== AMADH1A Aldehyde dehydrogenase domain-containing protein in Zea mays ==

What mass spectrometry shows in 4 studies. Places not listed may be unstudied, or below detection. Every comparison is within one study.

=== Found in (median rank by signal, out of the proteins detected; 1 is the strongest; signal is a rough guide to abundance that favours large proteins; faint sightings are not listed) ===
root [rank 480 of 3100 (2 studies, 460 to 510)]
leaf [rank 500 of 1500 (1 study)]

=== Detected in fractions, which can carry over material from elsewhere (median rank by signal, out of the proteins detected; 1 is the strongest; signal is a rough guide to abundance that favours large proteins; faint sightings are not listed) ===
leaf, depleted of abundant proteins [rank 490 of 2100 (1 study)]

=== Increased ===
low nitrogen (10% N) vs high nitrogen (100% N) — leaves of popcorn inbred line P2 (high nitrogen use efficiency) at V6 stage — 2.2× (n=3)
drought (10 days) vs well-watered, in inbred B73 — RuBisCO-depleted leaf extracts of maize inbred B73 — 1.8× (n=3)